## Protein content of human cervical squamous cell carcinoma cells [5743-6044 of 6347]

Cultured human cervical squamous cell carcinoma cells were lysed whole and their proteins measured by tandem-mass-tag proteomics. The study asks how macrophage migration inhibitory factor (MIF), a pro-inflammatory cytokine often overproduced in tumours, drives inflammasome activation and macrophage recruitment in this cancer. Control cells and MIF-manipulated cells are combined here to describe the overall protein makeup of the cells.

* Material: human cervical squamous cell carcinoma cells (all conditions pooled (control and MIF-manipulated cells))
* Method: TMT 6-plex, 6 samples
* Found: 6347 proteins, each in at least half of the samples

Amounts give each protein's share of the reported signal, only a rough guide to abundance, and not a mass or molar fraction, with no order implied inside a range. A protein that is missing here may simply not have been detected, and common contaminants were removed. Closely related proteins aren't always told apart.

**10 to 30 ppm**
* AAGAB, Alpha- and gamma-adaptin-binding protein p34
* ACSS1, Acetyl-coenzyme A synthetase 2-like, mitochondrial
* ACTR3B, Actin-related protein 3B
* ADAP1, Arf-GAP with dual PH domain-containing protein 1
* AHNAK2, Protein AHNAK2
* AL358113.1
* ALG3, Dol-P-Man:Man(5)GlcNAc(2)-PP-Dol alpha-1,3-mannosyltransferase
* AMMECR1L, AMMECR1-like protein
* ANKRD2, Ankyrin repeat domain-containing protein 2
* ANXA2
* AP2A2, AP-2 complex subunit alpha-2
* APOL2, Apolipoprotein L2
* ASAP1, Arf-GAP with SH3 domain, ANK repeat and PH domain-containing protein 1
* ASPSCR1, Tether containing UBX domain for GLUT4
* ATL3
* ATP12A, Potassium-transporting ATPase alpha chain 2
* ATP5MK, ATP synthase F(0) complex subunit k, mitochondrial
* BCL11B, B-cell lymphoma/leukemia 11B
* BCLAF1
* BDP1, Transcription factor TFIIIB component B'' homolog
* BEND3, BEN domain-containing protein 3
* BID, BH3-interacting domain death agonist
* BLOC1S6
* BRAF
* C2orf69, Mitochondrial protein C2orf69
* CAB39L, Calcium-binding protein 39-like
* CAMK2B, Calcium/calmodulin-dependent protein kinase type II subunit beta
* CASKIN2, Caskin-2
* CCNL2, Cyclin-L2
* CCPG1, Cell cycle progression protein 1
* CDCA7, Cell division cycle-associated protein 7
* CENPL, Centromere protein L
* CENPT, Centromere protein T
* CEP120, Centrosomal protein of 120 kDa
* CHD9, Chromodomain-helicase-DNA-binding protein 9
* CHMP4A
* CHURC1-FNTB
* CIAO3, Cytosolic iron-sulfur assembly component 3
* CLMN, Calmin
* COMMD3, COMM domain-containing protein 3
* COQ6, Ubiquinone biosynthesis monooxygenase COQ6, mitochondrial
* CORO1A, Coronin-1A
* CPE, Carboxypeptidase E
* CREB1, Cyclic AMP-responsive element-binding protein 1
* CSTF2T, Cleavage stimulation factor subunit 2 tau variant
* CWC25, Pre-mRNA-splicing factor CWC25 homolog
* DCAF5, DDB1- and CUL4-associated factor 5
* DDX60, Probable ATP-dependent RNA helicase DDX60
* DHPS, Deoxyhypusine synthase
* DNAJB14, DnaJ homolog subfamily B member 14
* DNAL1, Dynein axonemal light chain 1
* DNM3, Dynamin-3
* DNMBP, Dynamin-binding protein
* DOLK, Dolichol kinase
* DOLPP1, Dolichyldiphosphatase 1
* DXO, Decapping and exoribonuclease protein
* DYNC1I2, Cytoplasmic dynein 1 intermediate chain 2
* DYNLL1, Dynein light chain 1, cytoplasmic
* DYNLL2, Dynein light chain 2, cytoplasmic
* E2F4, Transcription factor E2F4
* ELMO1, Engulfment and cell motility protein 1
* FAM204A, Protein FAM204A
* FAM76A, Protein FAM76A
* FBXW11, F-box/WD repeat-containing protein 11
* FDX2, Ferredoxin-2, mitochondrial
* FKBP1C, Peptidyl-prolyl cis-trans isomerase FKBP1C
* FOS, Protein c-Fos
* FTH1, Ferritin heavy chain
* GALNT3, Polypeptide N-acetylgalactosaminyltransferase 3
* GART
* GEMIN7, Gem-associated protein 7
* GET1, Guided entry of tail-anchored proteins factor 1
* GGA3, ADP-ribosylation factor-binding protein GGA3
* GMPR, GMP reductase 1
* GPATCH2, G patch domain-containing protein 2
* GRPEL2, GrpE protein homolog 2, mitochondrial
* H1-3, Histone H1.3
* HCFC1
* HCLS1, Hematopoietic lineage cell-specific protein
* HERPUD1, Homocysteine-responsive endoplasmic reticulum-resident ubiquitin-like domain member 1 protein
* HOOK2, Protein Hook homolog 2
* HRAS, GTPase HRas
* HYCC1, Hyccin
* IFIT3, Interferon-induced protein with tetratricopeptide repeats 3
* INCENP, Inner centromere protein
* ING5
* INPP5F, Phosphatidylinositide phosphatase SAC2
* KATNAL1, Katanin p60 ATPase-containing subunit A-like 1
* KDM3A, Lysine-specific demethylase 3A
* L3MBTL2, Lethal(3)malignant brain tumor-like protein 2
* LEPROT
* LTV1, Protein LTV1 homolog
* MAGED4, Melanoma-associated antigen D4
* MAP3K5, Mitogen-activated protein kinase kinase kinase 5
* MAP7D1, MAP7 domain-containing protein 1
* MAP7D3, MAP7 domain-containing protein 3
* MAPK14, Mitogen-activated protein kinase 14
* MCM10, Protein MCM10 homolog
* MED22, Mediator of RNA polymerase II transcription subunit 22
* MET, Hepatocyte growth factor receptor
* MID1IP1, Mid1-interacting protein 1
* MRNIP, MRN complex-interacting protein
* MTURN, Maturin
* MYO1G, Unconventional myosin-Ig
* NAXD, ATP-dependent (S)-NAD(P)H-hydrate dehydratase
* NBEAL2, Neurobeachin-like protein 2
* NEDD8-MDP1
* NEXN, Nexilin
* NGRN, Neugrin
* NIPA1, Magnesium transporter NIPA1
* NOP10, H/ACA ribonucleoprotein complex subunit 3
* NUDT3, Diphosphoinositol polyphosphate phosphohydrolase 1
* OSBPL10, Oxysterol-binding protein-related protein 10
* OXCT2, Succinyl-CoA:3-ketoacid coenzyme A transferase 2, mitochondrial
* PALLD, Palladin
* PATJ
* PBX1, Pre-B-cell leukemia transcription factor 1
* PDK2, [Pyruvate dehydrogenase (acetyl-transferring)] kinase isozyme 2, mitochondrial
* PEAK1, Inactive tyrosine-protein kinase PEAK1
* PET117, Protein PET117 homolog, mitochondrial
* PHF23, PHD finger protein 23
* PHRF1, PHD and RING finger domain-containing protein 1
* PIGQ, Phosphatidylinositol N-acetylglucosaminyltransferase subunit Q
* PINX1, PIN2/TERF1-interacting telomerase inhibitor 1
* POLR3D, DNA-directed RNA polymerase III subunit RPC4
* POMT1, Protein O-mannosyl-transferase 1
* POTEI, POTE ankyrin domain family member I
* PPARG, Peroxisome proliferator-activated receptor gamma
* PPP1R14B, Protein phosphatase 1 regulatory subunit 14B
* PRMT6, Protein arginine N-methyltransferase 6
* PTMA
* PTPRU, Receptor-type tyrosine-protein phosphatase U
* PTRH1, Peptidyl-tRNA hydrolase
* PUS10, tRNA pseudouridine synthase Pus10
* QSER1
* RAB3D, Ras-related protein Rab-3D
* RAP1GAP
* RAP2C, Ras-related protein Rap-2c
* RAPGEF2
* RBMS2, RNA-binding motif, single-stranded-interacting protein 2
* RECQL4, ATP-dependent DNA helicase Q4
* RFXAP, Regulatory factor X-associated protein
* RNASEL, 2-5A-dependent ribonuclease
* RNF216, E3 ubiquitin-protein ligase RNF216
* RRAGB, Ras-related GTP-binding protein B
* RRP36, Ribosomal RNA processing protein 36 homolog
* RSRC1, Serine/Arginine-related protein 53
* SAMD4A, Protein Smaug homolog 1
* SAMD9, Sterile alpha motif domain-containing protein 9
* SAP30L, Histone deacetylase complex subunit SAP30L
* SART3, Spliceosome associated factor 3, U4/U6 recycling protein
* SCAMP2
* SCAPER, S phase cyclin A-associated protein in the endoplasmic reticulum
* SENP1, Sentrin-specific protease 1
* SERGEF, Secretion-regulating guanine nucleotide exchange factor
* SIPA1L3, Signal-induced proliferation-associated 1-like protein 3
* SIX5, Homeobox protein SIX5
* SLC12A6, Solute carrier family 12 member 6
* SLC31A1, High affinity copper uptake protein 1
* SLC35E1, Solute carrier family 35 member E1
* SLC35F2, Solute carrier family 35 member F2
* SLC9A6, Sodium/hydrogen exchanger 6
* SP2, Transcription factor Sp2
* SPICE1, Spindle and centriole-associated protein 1
* SPIN4, Spindlin-4
* SREBF2, Sterol regulatory element-binding protein 2
* STK11IP, Serine/threonine-protein kinase 11-interacting protein
* STK25, Serine/threonine-protein kinase 25
* TADA2B, Transcriptional adapter 2-beta
* TAF1B, TATA box-binding protein-associated factor RNA polymerase I subunit B
* TCOF1
* TEFM, Transcription elongation factor, mitochondrial
* TENT4B, Terminal nucleotidyltransferase 4B
* TICRR, Treslin
* TIMM10, Mitochondrial import inner membrane translocase subunit Tim10
* TIMM17A, Mitochondrial import inner membrane translocase subunit Tim17-A
* TM9SF3
* TMCO6, Transmembrane and coiled-coil domain-containing protein 6
* TMEM131, Transmembrane protein 131
* TMEM147, BOS complex subunit TMEM147
* TPM4, Tropomyosin alpha-4 chain
* TPST1, Protein-tyrosine sulfotransferase 1
* UBE2J2, Ubiquitin-conjugating enzyme E2 J2
* UBXN2B, UBX domain-containing protein 2B
* UBXN6, UBX domain-containing protein 6
* UCK2, Uridine-cytidine kinase 2
* UQCRQ, Cytochrome b-c1 complex subunit 8
* UTP23, rRNA-processing protein UTP23 homolog
* WASHC2C
* WDR35, WD repeat-containing protein 35
* WEE1, Wee1-like protein kinase
* YY1AP1, YY1-associated protein 1
* ZAP70, Tyrosine-protein kinase ZAP-70
* ZBTB1, Zinc finger and BTB domain-containing protein 1
* ZBTB14, Zinc finger and BTB domain-containing protein 14
* ZBTB40, Zinc finger and BTB domain-containing protein 40
* ZBTB43, Zinc finger and BTB domain-containing protein 43
* ZDHHC17, Palmitoyltransferase ZDHHC17
* ZFYVE26, Zinc finger FYVE domain-containing protein 26
* ZNF280D, Zinc finger protein 280D
* ZNF664, Zinc finger protein 664

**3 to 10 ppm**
* ABCD1, ATP-binding cassette sub-family D member 1
* ANKRD52, Serine/threonine-protein phosphatase 6 regulatory ankyrin repeat subunit C
* ANXA8, Annexin A8
* ARFRP1, ADP-ribosylation factor-related protein 1
* ARHGEF6, Rho guanine nucleotide exchange factor 6
* ASTE1
* ATP2A3, Sarcoplasmic/endoplasmic reticulum calcium ATPase 3
* ATP2B2, Plasma membrane calcium-transporting ATPase 2
* AURKA, Aurora kinase A
* CALD1
* CDC25C, M-phase inducer phosphatase 3
* CENPE, Centromere-associated protein E
* CEP41, Centrosomal protein of 41 kDa
* CHPF2, Chondroitin sulfate glucuronyltransferase
* CNNM2, Metal transporter CNNM2
* CRACDL, CRACD-like protein
* CRIM1, Cysteine-rich motor neuron 1 protein
* CTNNA2, Catenin alpha-2
* DESI2, Deubiquitinase DESI2
* DGKE, Diacylglycerol kinase epsilon
* DYNC2I1, Cytoplasmic dynein 2 intermediate chain 1
* EDEM2, ER degradation-enhancing alpha-mannosidase-like protein 2
* EEF1AKMT2, EEF1A lysine methyltransferase 2
* ESS2, Splicing factor ESS-2 homolog
* EXPH5, Exophilin-5
* FAM120A
* FBLIM1, Filamin-binding LIM protein 1
* FNTB, Protein farnesyltransferase subunit beta
* FUT11, GDP-fucose protein O-fucosyltransferase 4
* FYTTD1, UAP56-interacting factor
* GFPT2, Glutamine--fructose-6-phosphate aminotransferase [isomerizing] 2
* GMEB2, Glucocorticoid modulatory element-binding protein 2
* GPAM, Glycerol-3-phosphate acyltransferase 1, mitochondrial
* GPAT4, Glycerol-3-phosphate acyltransferase 4
* GPN1, GPN-loop GTPase 1
* HCFC1, Host cell factor 1
* HECA, Headcase protein homolog
* HYPK, Huntingtin-interacting protein K
* IDNK, Probable gluconokinase
* IFT140, Intraflagellar transport protein 140 homolog
* ING3, Inhibitor of growth protein 3
* KCTD18, BTB/POZ domain-containing protein KCTD18
* KDM1B
* KIAA0319L, Dyslexia-associated protein KIAA0319-like protein
* KIF20B, Kinesin-like protein KIF20B
* LIN52
* LRP8, Low-density lipoprotein receptor-related protein 8
* LZTR1, Leucine-zipper-like transcriptional regulator 1
* MACO1, Macoilin
* MAP3K6
* MARK1
* MBNL1
* MED11, Mediator of RNA polymerase II transcription subunit 11
* MT1X, Metallothionein-1X
* MT2A, Metallothionein-2
* MTCH2
* MYL3, Myosin light chain 3
* NEFL, Neurofilament light polypeptide
* NOMO2, BOS complex subunit NOMO2
* NSD1, Histone-lysine N-methyltransferase, H3 lysine-36 specific
* PALM2-AKAP2
* PALM2AKAP2, PALM2-AKAP2 fusion protein
* PAN2, PAN2-PAN3 deadenylation complex catalytic subunit PAN2
* PCMTD1, Protein-L-isoaspartate O-methyltransferase domain-containing protein 1
* PDCD7, Programmed cell death protein 7
* PFKFB3
* PHLDB1, Pleckstrin homology-like domain family B member 1
* PNPLA6
* POLR1D
* PPFIBP1, Liprin-beta-1
* PPP2CA, Serine/threonine-protein phosphatase 2A catalytic subunit alpha isoform
* PPP2CB, Serine/threonine-protein phosphatase 2A catalytic subunit beta isoform
* PPP2R3A, Serine/threonine-protein phosphatase 2A regulatory subunit B'' subunit alpha
* PTOV1, Prostate tumor-overexpressed gene 1 protein
* RAB2B, Ras-related protein Rab-2B
* RAB30, Ras-related protein Rab-30
* RC3H1
* RCC1L, RCC1-like G exchanging factor-like protein
* RHBDD2, Rhomboid domain-containing protein 2
* RPS6KB2, Ribosomal protein S6 kinase beta-2
* RREB1, Ras-responsive element-binding protein 1
* SEC22A, Vesicle-trafficking protein SEC22a
* SFXN5, Sideroflexin-5
* SGMS1, Phosphatidylcholine:ceramide cholinephosphotransferase 1
* SLC12A9, Solute carrier family 12 member 9
* SLC25A42, Mitochondrial coenzyme A transporter SLC25A42
* SMG7, Nonsense-mediated mRNA decay factor SMG7
* SOD2, Superoxide dismutase [Mn], mitochondrial
* SUMF1
* TBC1D20, TBC1 domain family member 20
* TEPSIN
* TFDP1, Transcription factor Dp-1
* THADA, tRNA (32-2'-O)-methyltransferase regulator THADA
* TMEM50B, Transmembrane protein 50B
* TTL, Tubulin--tyrosine ligase
* UBE2B, Ubiquitin-conjugating enzyme E2 B
* USP12, Ubiquitin carboxyl-terminal hydrolase 12
* USP25, Ubiquitin carboxyl-terminal hydrolase 25
* ZMAT5, Zinc finger matrin-type protein 5
* ZNF654, Zinc finger protein 654
* ZNF8, Zinc finger protein 8